== Alyreffm17 – Aly/REF export factor family member 11, Mus musculus [M0QWR4] ==

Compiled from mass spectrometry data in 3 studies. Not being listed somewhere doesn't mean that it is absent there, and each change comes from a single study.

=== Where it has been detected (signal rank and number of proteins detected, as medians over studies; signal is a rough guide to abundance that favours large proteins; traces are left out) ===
• embryonic stem cells: rank 3400 of 5800 (2 studies, 2600 to 4100)

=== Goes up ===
• cultured mouse cells with mutant ZNG1 vs cultured mouse cells with wild-type ZNG1 | ZNG1 mutant vs wild type, both with Beng50 | quantified only in ZNG1 mutant Beng50 (n=4)

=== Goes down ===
• mouse embryonic stem cells (E14TG2a) differentiated towards epiblast-like cells | 72 h of epiblast-like cell induction vs untreated | 4.2-fold (n=4)